WDR91 – WD repeat-containing protein 91, Bos taurus

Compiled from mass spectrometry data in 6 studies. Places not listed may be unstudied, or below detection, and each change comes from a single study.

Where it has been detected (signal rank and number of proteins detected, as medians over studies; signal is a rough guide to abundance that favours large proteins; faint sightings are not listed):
* kidney [#1600 of 5200 (1 study)]
* arcuate nucleus [#2100 of 4300 (1 study)]
* submandibular gland [#1900 of 3100 (1 study)]
* testis [#2800 of 4400 (1 study)]

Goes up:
* conventional differentiation medium vs undifferentiated myoblasts in myoblast medium — primary bovine myoblast lines derived from skeletal muscle and expanded in culture — 1.6x (n=2)

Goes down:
* heat inactivation after EV depletion vs no heat inactivation — small extracellular vesicles isolated by ultracentrifugation from foetal bovine serum — 3.3x (n=3)